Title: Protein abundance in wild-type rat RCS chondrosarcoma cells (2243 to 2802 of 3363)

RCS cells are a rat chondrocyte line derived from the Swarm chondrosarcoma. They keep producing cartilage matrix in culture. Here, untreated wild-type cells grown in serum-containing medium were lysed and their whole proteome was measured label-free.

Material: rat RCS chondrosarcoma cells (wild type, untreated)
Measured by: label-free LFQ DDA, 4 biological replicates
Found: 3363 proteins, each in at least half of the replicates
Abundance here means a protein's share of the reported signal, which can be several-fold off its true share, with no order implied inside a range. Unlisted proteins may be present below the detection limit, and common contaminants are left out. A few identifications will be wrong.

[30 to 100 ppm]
Aatf (Protein AATF); Afg3l2 (AFG3 like matrix AAA peptidase subunit 2); Ankmy2 (Ankyrin repeat and MYND domain containing 2); Ap3m1 (AP-3 complex subunit mu-1); Arhgap35 (Rho GTPase-activating protein 35); Arhgef7 (Rho guanine nucleotide exchange factor 7); Arpc5l (Actin-related protein 2/3 complex subunit 5-like protein); Ascc2 (Activating signal cointegrator 1 complex subunit 2); Bag2; Bcas2 (Pre-mRNA-splicing factor SPF27); Cdan1 (Codanin 1); Cdc16 (CDC16 cell division cycle 16 homolog (S. cerevisiae)).
Clns1a (Methylosome subunit pICln); Crlf3 (Cytokine receptor-like factor 3); Crnkl1 (Crooked neck-like protein 1); Cul5 (Cullin-5); Edc3 (Enhancer of mRNA-decapping protein 3); Ergic3 (Endoplasmic reticulum-Golgi intermediate compartment protein); Fahd1 (Oxaloacetate tautomerase FAHD1, mitochondrial); Fanci (FA complementation group I); Gar1 (H/ACA ribonucleoprotein complex subunit 1); Hacd3 (Very-long-chain (3R)-3-hydroxyacyl-CoA dehydratase); Hells (Proliferation-associated SNF2-like protein); Hspbap1 (HSPB1-associated protein 1).
Ilkap (Integrin-linked kinase-associated serine/threonine phosphatase 2C); Ints7 (Integrator complex subunit 7); Lbr (Delta(14)-sterol reductase LBR); Lmcd1 (LIM and cysteine-rich domains protein 1); Lnpep (Leucyl-cystinyl aminopeptidase); Lsm14a (LSM14A mRNA processing body assembly factor); Mrpl11 (Large ribosomal subunit protein uL11m); Mrpl45 (Large ribosomal subunit protein mL45); Ndufb1 (NADH dehydrogenase [ubiquinone] 1 beta subcomplex subunit 1); Ndufb5 (NADH dehydrogenase [ubiquinone] 1 beta subcomplex subunit 5, mitochondrial); Nmral1 (NmrA-like family domain-containing protein 1); Nxn (Nucleoredoxin).
Odr4 (Protein odr-4 homolog); Pam16 (Presequence translocase associated motor 16); Parp3; Pigk; Psmf1 (Proteasome inhibitor PI31 subunit); Q5RJT0 (Ashwin); Rmdn3 (Regulator of microtubule dynamics protein 3); Rock2 (Rho-associated protein kinase 2); Rpl7l1 (Ribosomal protein L7-like 1); Rrp9 (U3 small nucleolar RNA-interacting protein 2); Sde2 (UBL fusion protein SDE2); Smpd1 (Sphingomyelin phosphodiesterase).
Smyd2 (N-lysine methyltransferase SMYD2); Snx8 (Sorting nexin-8); Spc24 (Kinetochore protein Spc24); Srbd1 (S1 RNA-binding domain-containing protein 1); Srpk2 (non-specific serine/threonine protein kinase); Tfdp1 (Transcription factor); Tmod3; Tpgs1 (Tubulin polyglutamylase complex subunit 1); Tpp1 (Tripeptidyl-peptidase 1); Trappc3 (Trafficking protein particle complex subunit 3); Trmt61a (tRNA (adenine(58)-N(1))-methyltransferase catalytic subunit TRMT61A); Ube3a (Ubiquitin-protein ligase E3A).
Ubxn7 (UBX domain-containing protein 7); Uxs1 (UDP-glucuronic acid decarboxylase 1).

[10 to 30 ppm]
A0A0G2K6N8; A1m (Alpha-1-macroglobulin); Aasdhppt (L-aminoadipate-semialdehyde dehydrogenase-phosphopantetheinyl transferase); Abhd11 (sn-1-specific diacylglycerol lipase ABHD11); Abhd13 (Protein ABHD13); Abracl; Acaa1a/Acaa1b (3-ketoacyl-CoA thiolase A, peroxisomal); Acp6 (Acid phosphatase 6, lysophosphatidic); Acsl3 (Fatty acid CoA ligase Acsl3); Adprh (ADP-ribosylhydrolase ARH1); Adrm1 (Proteasomal ubiquitin receptor ADRM1); Agap3 (ArfGAP with GTPase domain, ankyrin repeat and PH domain 3); Agfg1 (Arf-GAP domain and FG repeat-containing protein 1); Ak1 (Adenylate kinase isoenzyme 1); Ak6 (Adenylate kinase isoenzyme 6).
Akap9 (A-kinase anchoring protein 9); Akt1s1 (AKT1 substrate 1); Akt2 (RAC-beta serine/threonine-protein kinase); Aldh3a2 (Aldehyde dehydrogenase family 3 member A2); Ankfy1 (Rabankyrin-5); Ankrd13a (Ankyrin repeat domain 13a); Ankrd17 (Ankyrin repeat domain-containing protein 17); Apoo (MICOS complex subunit); Arfgap2 (ADP-ribosylation factor GTPase-activating protein 2); Arglu1 (Arginine and glutamate-rich protein 1); Arhgap5 (Rho GTPase-activating protein 5); Arhgef10 (Rho guanine nucleotide exchange factor 10); Arl8b (ADP-ribosylation factor-like protein 8B); Arsl (Steryl-sulfatase); Asap1 (Arf-GAP with SH3 domain, ANK repeat and PH domain-containing protein 1).
Aspscr1 (ASPSCR1 tether for SLC2A4, UBX domain containing); Asun; Ate1 (Arginyl-tRNA--protein transferase 1); Atg9a (Autophagy-related protein 9A); Atp6v0d1 (V-type proton ATPase subunit); Atp6v1g1 (V-type proton ATPase subunit G); B1WC88 (UPF0729 protein C18orf32 homolog); Bag5 (BAG family molecular chaperone regulator 5); Baiap2l1 (BAR/IMD domain-containing adapter protein 2-like 1); Bckdhb (2-oxoisovalerate dehydrogenase subunit beta, mitochondrial); Becn1 (Beclin-1); Bin1 (Myc box-dependent-interacting protein 1); Bms1; Bola1 (BolA-like protein 1); Btaf1 (B-TFIID TATA-box binding protein associated factor 1).
Camk1 (Calcium/calmodulin-dependent protein kinase type 1); Capn7 (Calpain-7); Cask (Peripheral plasma membrane protein CASK); Casp6 (Caspase-6); Castor1 (Cytosolic arginine sensor for mTORC1 subunit 1); Cat (Catalase); Cavin1 (Caveolae-associated protein 1); Cbfb (Core-binding factor subunit beta); Cbx1 (Chromobox 1); Ccar2 (Cell cycle and apoptosis regulator 2); Ccdc115 (Vacuolar ATPase assembly protein VMA22); Ccdc25 (Coiled-coil domain-containing protein 25); Ccdc43 (Coiled-coil domain-containing protein 43); Ccs (Copper chaperone for superoxide dismutase); Cd151 (CD151 antigen).
Cdc34 (Cell division cycle 34, ubiqiutin conjugating enzyme); Cdc42bpb (Serine/threonine-protein kinase MRCK beta); Cdk7 (Cyclin-dependent kinase 7); Cep97 (Centrosomal protein of 97 kDa); Cercam (Probable inactive glycosyltransferase 25 family member 3); Cfdp1 (Craniofacial development protein 1); Chlsn (Cholesin); Chm (Rab proteins geranylgeranyltransferase component A 1); Chmp7 (Charged multivesicular body protein 7); Chst14 (Carbohydrate sulfotransferase); Ciao1 (Probable cytosolic iron-sulfur protein assembly protein CIAO1); Cip2a (Cellular inhibitor of PP2A); Cirbp (Cold-inducible RNA-binding protein); Clpb (Mitochondrial disaggregase); Cmas (N-acylneuraminate cytidylyltransferase).
Cnnm4 (Metal transporter CNNM4); Cnot3 (CCR4-NOT transcription complex, subunit 3); Cnpy4 (Canopy 4 homolog (Zebrafish)); Cog3 (Conserved oligomeric Golgi complex subunit 3); Cog4 (Conserved oligomeric Golgi complex subunit 4); Cog8; Commd2 (COMM domain containing 2); Copz2 (Coatomer subunit zeta); Coro7 (Coronin-7); Cox15 (Cytochrome c oxidase assembly homolog COX15); Cox7a2 (Cytochrome c oxidase subunit 7A2, mitochondrial); Cpsf2 (Cleavage and polyadenylation specificity factor subunit 2); Csnk1d (Casein kinase I isoform delta); Cstf2t; Ctdp1 (RNA polymerase II subunit A C-terminal domain phosphatase).
Ctu2 (Cytoplasmic tRNA 2-thiolation protein 2); Cxadr (Coxsackievirus and adenovirus receptor homolog); Dars2 (Aspartate--tRNA ligase, mitochondrial); Dbt (Dihydrolipoamide acetyltransferase component of pyruvate dehydrogenase complex); Dcun1d1 (DCN1-like protein); Dcun1d5 (DCN1-like protein 5); Ddi2 (DNA-damage inducible protein 2); Ddrgk1 (DDRGK domain-containing protein 1); Ddx20 (Probable ATP-dependent RNA helicase DDX20); Ddx24 (ATP-dependent RNA helicase); Ddx54 (ATP-dependent RNA helicase DDX54); Deptor (DEP domain containing MTOR-interacting protein); Desi1 (Desumoylating isopeptidase 1); Dgat1 (Diacylglycerol O-acyltransferase 1); Dhrs7 (Dehydrogenase/reductase 7).
Dhx8 (ATP-dependent RNA helicase DHX8); Diablo (Diablo IAP-binding mitochondrial protein); Diaph1 (Protein diaphanous homolog 1); Dnaaf5 (Dynein, axonemal, assembly factor 5); Dnajc2 (DnaJ homolog subfamily C member 2); Dnajc25 (DnaJ homolog subfamily C member 25); Dnajc5 (DnaJ homolog subfamily C member 5); Dock7 (Dedicator of cytokinesis 7); Dph1 (2-(3-amino-3-carboxypropyl)histidine synthase subunit 1); Dpysl3 (Dihydropyrimidinase-related protein 3); Dsn1; Dync1i1 (Cytoplasmic dynein 1 intermediate chain 1); Dync1li2 (Cytoplasmic dynein 1 light intermediate chain 2); Eci2 (Enoyl-CoA delta isomerase 2); Eci3 (Enoyl-CoA delta isomerase 2).
Efnb1 (Ephrin-B1); Efnb2; Eif2d (Eukaryotic translation initiation factor 2D); Eif4e2 (Cholinergic receptor nicotinic gamma subunit); Eif4ebp1 (Eukaryotic translation initiation factor 4E-binding protein 1); Elp2 (Elongator complex protein 2); Elp4 (Elongator complex protein 4); Emc8 (ER membrane protein complex subunit 8); Eml2 (Echinoderm microtubule-associated protein-like 2); Eml3 (Echinoderm microtubule-associated protein-like 3); Entpd3 (Ectonucleoside triphosphate diphosphohydrolase 3); Entpd6 (Ectonucleoside triphosphate diphosphohydrolase 6); Ergic2 (Endoplasmic reticulum-Golgi intermediate compartment protein); Erlin1 (Erlin-1); Etv6 (Transcription factor ETV6).
Exoc1 (Exocyst complex component 1); Exoc2 (Exocyst complex component 2); Exoc5 (Exocyst complex component 5); Exoc6b (Exocyst complex component); Exoc7 (Exocyst complex component 7); Exoc8 (Exocyst complex component 8); Exosc10 (Exosome complex component 10); Exosc2 (Exosome complex component RRP4); Exosc4 (Exosome complex component RRP41); Ezh2 ([histone H3]-lysine(27) N-trimethyltransferase); Fads3 (Fatty acid desaturase 3); Faf1 (FAS-associated factor 1); Fam234a (Protein FAM234A); Fancd2 (Fanconi anemia group D2 protein homolog); Fkbp8 (Peptidyl-prolyl cis-trans isomerase FKBP8).
Flii (Protein flightless-1 homolog); Fmr1 (Fragile X messenger ribonucleoprotein 1); Fn3krp (protein-ribulosamine 3-kinase); Fryl (FRY like transcription coactivator); Fth1 (Ferritin heavy chain); Fto (Alpha-ketoglutarate-dependent dioxygenase FTO); Fuca1 (Tissue alpha-L-fucosidase); Fundc2 (FUN14 domain-containing protein 2); Fuom (Fucose mutarotase); Fut11 (GDP-fucose protein O-fucosyltransferase 4); Gabarapl2 (Gamma-aminobutyric acid receptor-associated protein-like 2); Galnt7 (N-acetylgalactosaminyltransferase 7); Gamt (Guanidinoacetate N-methyltransferase); Gbe1 (1,4-alpha-glucan branching enzyme); Gcsh (Glycine cleavage system H protein, mitochondrial).
Gda (Guanine deaminase); Gdf10 (Growth/differentiation factor 10); Gemin5 (Gem-associated protein 5); Gins3 (DNA replication complex GINS protein PSF3); Glmn (Glomulin, FKBP associated protein); GLTP (Glycolipid transfer protein); Gnl1 (Guanine nucleotide-binding protein-like 1); Gnl2 (Nucleolar GTP-binding protein 2); Gnpda1 (Glucosamine-6-phosphate isomerase); Golim4 (Golgi integral membrane protein 4); Gpat3 (Glycerol-3-phosphate acyltransferase 3); Gpat4 (1-acylglycerol-3-phosphate O-acyltransferase 6 (Lysophosphatidic acid acyltransferase, zeta)); Gpd1l (Glycerol-3-phosphate dehydrogenase); Gpnmb (Transmembrane glycoprotein NMB); Gpr107 (Protein GPR107).
Gpsm1 (G-protein-signaling modulator 1); Grb14 (Growth factor receptor-bound protein 14); Grk2 (Beta-adrenergic receptor kinase 1); Gtf2e1 (General transcription factor IIE subunit 1); Gtf3c1 (General transcription factor 3C polypeptide 1); Hagh (Hydroxyacylglutathione hydrolase, mitochondrial); Hdhd3; Hectd3 (E3 ubiquitin-protein ligase HECTD3); Helb (DNA helicase B); Hibch (3-hydroxyisobutyryl-CoA hydrolase, mitochondrial); Hk1 (Hexokinase-1); Hmgcs1 (Hydroxymethylglutaryl-CoA synthase, cytoplasmic); Hnrnph2 (Heterogeneous nuclear ribonucleoprotein H2); Hook3; Hs1bp3 (HCLS1-binding protein 3).
Hsd17b7 (3-keto-steroid reductase/17-beta-hydroxysteroid dehydrogenase 7); Hspbp1 (Hsp70-binding protein 1); Htatsf1 (17S U2 SnRNP complex component HTATSF1); Hypk; Ilk (Scaffold protein ILK); Inf2 (Inverted formin-2); Ints4 (Integrator complex subunit 4); Ipo13 (Importin-13); Iqgap2 (IQ motif containing GTPase activating protein 2); Isoc2 (Isochorismatase domain-containing protein 2); Ist1 (IST1 homolog); Itga6 (Integrin subunit alpha 6); Jpt1 (Jupiter microtubule associated homolog 1); Jpt2 (Jupiter microtubule associated homolog 2); Jrk (Jrk helix-turn-helix protein).
Kank1 (KN motif and ankyrin repeat domains 1); Kcmf1 (E3 ubiquitin-protein ligase KCMF1); Kifbp (KIF-binding protein); Klc1 (Kinesin light chain 1); Kpna3 (Importin subunit alpha); Krr1 (KRR1 small subunit processome component); Lama4 (Laminin subunit alpha-4); Lcmt1 (Leucine carboxyl methyltransferase 1); Leo1 (RNA polymerase-associated protein LEO1); Lhpp (Phospholysine phosphohistidine inorganic pyrophosphate phosphatase); Lin7c (Protein lin-7 homolog C); Lmo7 (LIM domain 7); Lonp2 (Lon protease homolog 2, peroxisomal); Lpcat1 (Lysophosphatidylcholine acyltransferase 1); Lpcat2 (Lysophosphatidylcholine acyltransferase 2).
Lpp (Lipoma-preferred partner homolog); Lrba (Lipopolysaccharide-responsive and beige-like anchor protein); Lrrc58 (Leucine rich repeat containing 58); Lsm3 (U6 snRNA-associated Sm-like protein LSm3); Lsm4; Lsm8; Lss (Lanosterol synthase); Ltv1 (Protein LTV1 homolog); Manba (Beta-mannosidase); Mb21d2 (Nucleotidyltransferase MB21D2); Mboat7 (Leukocyte receptor cluster member 4); Med1 (Mediator of RNA polymerase II transcription subunit 1); Med14 (Mediator of RNA polymerase II transcription subunit 14); Mgat5 (Alpha-1,6-mannosylglycoprotein 6-beta-N-acetylglucosaminyltransferase A); Mix23 (Protein MIX23).
Mkln1 (Muskelin); Mob3a (MOB kinase activator 3A); Mov10 (RNA helicase); Mre11 (Double-strand break repair protein MRE11); Mrfap1 (MORF4 family-associated protein 1); Mrpl14 (Large ribosomal subunit protein uL14m); Mrpl21 (Large ribosomal subunit protein bL21m); Mrpl23 (Large ribosomal subunit protein uL23m); Mrpl3 (Large ribosomal subunit protein uL3m); Mrpl41 (Large ribosomal subunit protein mL41); Mrpl50; Mrpl58 (Mitochondrial ribosomal protein L58); Mrps16 (Small ribosomal subunit protein bS16m); Mrps17; Mrps18b (Small ribosomal subunit protein mS40).
Mrps25 (Small ribosomal subunit protein mS25); Msrb3 (Peptide-methionine (R)-S-oxide reductase); Mt-co1 (Cytochrome c oxidase subunit 1); Mt-cyb (Cytochrome b); Mta1 (Metastasis-associated protein MTA1); Myo9b (Unconventional myosin-IXb); Naa16 (N(alpha)-acetyltransferase 16, NatA auxiliary subunit); Naa35 (N-alpha-acetyltransferase 35, NatC auxiliary subunit); Napg (Gamma-soluble NSF attachment protein); Nat8f5 (Probable N-acetyltransferase family 8 member 5); Nat9; Ncald (Neurocalcin-delta); Ncapg2 (Non-SMC condensin II complex, subunit G2); Ncbp2 (Nuclear cap-binding protein subunit 2); Ndrg3 (Protein NDRG3).
Ndufa12 (NADH dehydrogenase [ubiquinone] 1 alpha subcomplex subunit 12); Ndufa7 (NADH dehydrogenase [ubiquinone] 1 alpha subcomplex subunit 7); Ndufb3l1 (NADH dehydrogenase [ubiquinone] 1 beta subcomplex subunit 3); Ndufb6; Ndufs6 (NADH dehydrogenase [ubiquinone] iron-sulfur protein 6, mitochondrial); Ndufs8 (NADH dehydrogenase [ubiquinone] iron-sulfur protein 8, mitochondrial); Nedd8 (Ubiquitin-like protein NEDD8); Nelfa (Wolf-Hirschhorn syndrome candidate 2 (Human)); Nelfcd (Negative elongation factor complex member C/D); Nemp1 (Nuclear envelope integral membrane protein 1); Nfkb1 (Nuclear factor NF-kappa-B p105 subunit); Nfkb2; Nfs1 (Cysteine desulfurase); Ngdn (Neuroguidin); Nhp2.
Nif3l1 (NIF3-like protein 1); Nln (Neurolysin, mitochondrial); Nmd3 (60S ribosomal export protein NMD3); Nol9; Nop16 (Nucleolar protein 16); Nt5e (5'-nucleotidase); Ntmt1 (N-terminal Xaa-Pro-Lys N-methyltransferase 1); Nubp1 (Cytosolic Fe-S cluster assembly factor NUBP1); Nup188 (Nucleoporin NUP188); Nup58 (Nucleoporin p58/p45); Orc3 (Origin recognition complex subunit 3); Os9 (Protein OS-9); Otulin (ubiquitinyl hydrolase 1); P3h3 (procollagen-proline 3-dioxygenase); Pacs2 (Phosphofurin acidic cluster sorting protein 2).
Palld (Palladin); Paox; Paxbp1 (PAX3 and PAX7 binding protein 1); Pbxip1 (Pre-B-cell leukemia transcription factor-interacting protein 1); Pelo (Protein pelota homolog); Pex1 (Peroxisomal ATPase PEX1); Pgm2 (Phosphoglucomutase 2); Phldb1 (Pleckstrin homology-like domain, family B, member 1); Pi4kb (Phosphatidylinositol 4-kinase beta); Piezo1 (Piezo-type mechanosensitive ion channel component 1); Pigu (GPI-anchor transamidase component PIGU); Pld3 (5'-3' exonuclease PLD3); Plpbp (Pyridoxal phosphate homeostasis protein); Pnkp (Bifunctional polynucleotide phosphatase/kinase); Pnpt1 (Polyribonucleotide nucleotidyltransferase 1, mitochondrial).
Pold1 (DNA polymerase delta catalytic subunit); Pole3 (DNA polymerase epsilon subunit 3); Polr1e (RNA polymerase I subunit E); Polr2c (DNA-directed RNA polymerase II subunit RPB3); Polr2h (DNA-directed RNA polymerases I, II, and III subunit RPABC3); Polr2j (RNA polymerase II subunit J); Polr3a (DNA-directed RNA polymerase); Ppan (Peter pan homolog); Ppfia1 (PTPRF interacting protein alpha 1); Ppp1r14b (Protein phosphatase 1 regulatory subunit 14B); Ppp1r2 (Protein phosphatase inhibitor 2); Ppp1r21 (Protein phosphatase 1 regulatory subunit 21); Ppp1r8; Ppp4r3a (Protein phosphatase 4, regulatory subunit 3A); Ppwd1 (Peptidylprolyl isomerase domain and WD repeat-containing protein 1).
Prex1 (Phosphatidylinositol-3,4,5-trisphosphate-dependent Rac exchange factor 1); Prkaa1 (5'-AMP-activated protein kinase catalytic subunit alpha-1); Prkdc (DNA-dependent protein kinase catalytic subunit); Prp4k (Serine/threonine-protein kinase PRP4 homolog); Prps2 (Ribose-phosphate pyrophosphokinase 2); Psmg2 (Proteasome assembly chaperone 2); Ptgds (Prostaglandin-H2 D-isomerase); Ptges2 (Prostaglandin E synthase 2); Ptgr1 (Prostaglandin reductase 1); Ptgs1 (Prostaglandin G/H synthase 1); Ptpn1 (Tyrosine-protein phosphatase non-receptor type 1); Ptpn2 (Tyrosine-protein phosphatase non-receptor type 2); Pxylp1 (2-phosphoxylose phosphatase 1); Pym1 (PYM homolog 1, exon junction complex associated factor); Qdpr (Dihydropteridine reductase).
Qrich1 (Glutamine-rich 1); Rab12 (Ras-related protein Rab-12); Rab35 (Ras-related protein Rab-35); Rabep2 (Rab GTPase-binding effector protein 2); Rabl6 (RAB, member RAS oncogene family-like 6); Rae1 (mRNA export factor); Raf1 (RAF proto-oncogene serine/threonine-protein kinase); Raph1 (Ras association (RalGDS/AF-6) and pleckstrin homology domains 1); Rassf4 (Ras association domain-containing protein 4); Rbbp9 (Serine hydrolase RBBP9); Rbm10 (RNA-binding protein 10); Rbm12 (RNA-binding protein 12); Rbm15 (RNA-binding protein 15); Rbm19 (RNA binding motif protein 19); Rbm27 (RNA binding motif protein 27).
Rbm5 (RNA-binding protein 5); Rbms2 (RNA binding motif, single stranded interacting protein 2); Relch (RAB11-binding protein RELCH); Retsat (All-trans-retinol 13,14-reductase); Rexo2 (Oligoribonuclease, mitochondrial); Rexo4 (RNA exonuclease 4); Rhoc (Ras homolog gene family, member C); Rhog (Rho-related GTP-binding protein RhoG); Rhot1 (Mitochondrial Rho GTPase); Rhot2 (Mitochondrial Rho GTPase 2); Ric8a (Chaperone Ric-8A); Riok3 (Serine/threonine-protein kinase RIO3); Rmdn1 (Regulator of microtubule dynamics protein 1); Rnps1 (RNA-binding protein with serine-rich domain 1); Rpe (ribulose-phosphate 3-epimerase).
Rpia (Ribose-5-phosphate isomerase); Rps6ka1 (Ribosomal protein S6 kinase alpha-1); Rps6ka3 (Ribosomal protein S6 kinase); Rptor (Regulatory associated protein of MTOR, complex 1); Rrp1 (Ribosomal RNA processing 1); Runx2 (Runt-related transcription factor 2); Samd4b (Sterile alpha motif domain containing 4B); Sars2 (Serine--tRNA ligase, mitochondrial); Scamp3 (Secretory carrier-associated membrane protein); Scfd2 (Sec1 family domain containing 2); Sdk2 (Sidekick cell adhesion molecule 2); Sgcd (Sarcoglycan, delta); Sh3kbp1 (SH3 domain-containing kinase-binding protein 1); Skic3 (SKI3 subunit of superkiller complex); Slc12a2 (Solute carrier family 12 member 2).
Slc16a1 (Monocarboxylate transporter 1); Slc25a15 (Mitochondrial ornithine transporter 1); Slc25a22 (Mitochondrial glutamate carrier 1); Slc25a32 (Solute carrier family 25 member 32); Slc27a4 (Arachidonate--CoA ligase); Slc38a3 (Sodium-coupled neutral amino acid transporter 3); Slc44a1 (Choline transporter-like protein 1); Slc7a2 (Cationic amino acid transporter 2); Slc7a5 (Large neutral amino acids transporter small subunit 1); Slk (STE20-like serine/threonine-protein kinase); Slx9 (SLX9 ribosome biogenesis factor); Smarce1 (SWI/SNF-related matrix-associated actin-dependent regulator of chromatin subfamily E member 1); Smyd5 (Protein-lysine N-trimethyltransferase SMYD5); Snw1 (SNW domain-containing protein 1); Snx6 (Sorting nexin).
Sorbs1 (Sorbin and SH3 domain containing 1); Spart (Spartin); Spcs1 (Signal peptidase complex subunit 1); Sqle (Squalene monooxygenase); Srp19 (Signal recognition particle 19 kDa protein); Ssbp1 (Single-stranded DNA-binding protein, mitochondrial); Ssna1 (SS nuclear autoantigen 1); Stk39 (STE20/SPS1-related proline-alanine-rich protein kinase); Stk4 (Serine/threonine-protein kinase 4); Strn4 (Striatin 4); Stx17 (Syntaxin-17); Stx5 (Syntaxin-5); Supt6h (Transcription elongation factor SPT6); Surf6 (Surfeit 6); Syap1 (Synapse-associated protein 1).
Synpo (Synaptopodin); Tbc1d10a (TBC1 domain family, member 10a); Tbc1d22a (TBC1 domain family, member 22a); Tbc1d5 (TBC1 domain family member 5); Tbc1d8b (TBC1 domain family member 8B); Tbcc (Tubulin folding cofactor C); Tbl1x; Tbl3 (Transducin beta-like protein 3); Tecr (Very-long-chain enoyl-CoA reductase); Terf2ip (Telomeric repeat-binding factor 2-interacting protein 1); Thnsl2 (Threonine synthase-like 2); Thoc6 (THO complex subunit 6 homolog); Timm22 (Mitochondrial import inner membrane translocase subunit Tim22); Tjp1 (Tight junction protein ZO-1); Tmem14c (Transmembrane protein 14C).
Tmem263 (RGD1563325 protein); Tmlhe (Trimethyllysine dioxygenase, mitochondrial); Tollip (Toll-interacting protein); Tor1a (Torsin-1A); Tpx2 (TPX2, microtubule nucleation factor); Trabd (TraB domain containing); Trmt10c (tRNA methyltransferase 10 homolog C); Tsen15 (tRNA-splicing endonuclease subunit SEN15); Tsr2; Ttc9c (Tetratricopeptide repeat protein 9C); Ttgn1 (Trans-Golgi network integral membrane protein TGN38); Tubgcp4 (Gamma-tubulin complex component); Tusc3 (Tumor suppressor candidate 3); Txlna (Taxilin alpha); Txndc15 (Thioredoxin domain-containing protein 15).
Tyms (Thymidylate synthase); Tyw1; Ube2c (Ubiquitin-conjugating enzyme E2 C); Ube2g1 (Ubiquitin-conjugating enzyme E2 G1); Ube2q1 (E2 ubiquitin-conjugating enzyme); Ubfd1 (Ubiquitin domain-containing protein UBFD1); Ublcp1 (Ubiquitin-like domain-containing CTD phosphatase 1); Ubqln2 (Ubiquilin 2); Ubr5 (E3 ubiquitin-protein ligase UBR5); Ubtf (Nucleolar transcription factor 1); Ubxn1 (UBX domain-containing protein 1); Unc45a (Protein unc-45 homolog A); Unc5c (Netrin receptor UNC5C); Uqcc2 (Ubiquinol-cytochrome-c reductase complex assembly factor 2); Uri1 (Protein NNX3).
Urod (Uroporphyrinogen decarboxylase); Usp24 (Ubiquitin carboxyl-terminal hydrolase); Usp36 (ubiquitinyl hydrolase 1); Usp8 (Ubiquitin carboxyl-terminal hydrolase); Utp14a (UTP14A small subunit processome component); Utp6 (UTP6 small subunit processome component); Vamp7 (Vesicle-associated membrane protein 7); Vat1 (Synaptic vesicle membrane protein VAT-1 homolog); Vps13c (Vacuolar protein sorting 13 homolog C); Vps16; Vps28 (Vacuolar protein sorting-associated protein 28 homolog); Vps37a; Vps39 (VPS39 subunit of HOPS complex); Vps53 (Vacuolar protein sorting-associated protein 53 homolog); Wapl (Wings apart-like protein homolog).
Washc3 (WASH complex subunit 3); Wasl (Actin nucleation-promoting factor WASL); Wdhd1 (WD repeat and HMG-box DNA-binding protein 1); Wdr18 (WD repeat-containing protein 18); Wdr6 (tRNA (34-2'-O)-methyltransferase regulator WDR6); Wdr75 (WD repeat-containing protein 75); Wdr82 (WD repeat-containing protein 82); Wiz (WIZ zinc finger); Wrnip1 (ATPase WRNIP1); Xrcc6 (X-ray repair cross-complementing protein 6); Yif1a (Protein YIF1); Zbtb20 (Zinc finger and BTB domain containing 20); Zc3hav1 (Zinc finger CCCH-type antiviral protein 1); Zfp638 (Zinc finger protein 638); Zfr (Zinc finger RNA-binding protein).
Znhit6 (Box C/D snoRNA protein 1); Zwilch (Protein zwilch); Zyg11b (Zyg-11 family member B, cell cycle regulator).